nherf1a, Na(+)/H(+) exchange regulatory cofactor NHE-RF in Danio rerio

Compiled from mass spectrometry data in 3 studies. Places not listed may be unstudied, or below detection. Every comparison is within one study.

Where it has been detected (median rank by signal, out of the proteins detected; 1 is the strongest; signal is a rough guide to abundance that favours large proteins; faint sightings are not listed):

- larva: no. 2300 of 6000 (1 study)
- embryo: no. 2700 of 7700 (1 study)
- liver: no. 3300 of 5200 (1 study)